Equus caballus Mitochondrial ribosomal protein S36 (MRPS36)

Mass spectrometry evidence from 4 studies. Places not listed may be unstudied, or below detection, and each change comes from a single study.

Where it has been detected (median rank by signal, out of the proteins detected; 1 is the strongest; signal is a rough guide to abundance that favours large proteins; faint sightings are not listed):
right ventricle  no. 310 of 4600 (1 study)
left ventricle  no. 310 of 3600 (2 studies, 280 to 330)
right atrium  no. 330 of 3900 (2 studies, 280 to 380)
left atrium  no. 300 of 3100 (3 studies, 180 to 320)
superficial digital flexor tendon  no. 1800 of 4600 (1 study)
deep digital flexor tendon  no. 1900 of 3900 (1 study)
common digital extensor tendon  no. 2600 of 3800 (1 study)

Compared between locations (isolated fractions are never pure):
deep digital flexor tendon vs common digital extensor tendon, in Equus caballus: 1.8x higher (n=19)
superficial digital flexor tendon vs common digital extensor tendon, in Equus caballus: 1.8x higher (n=19)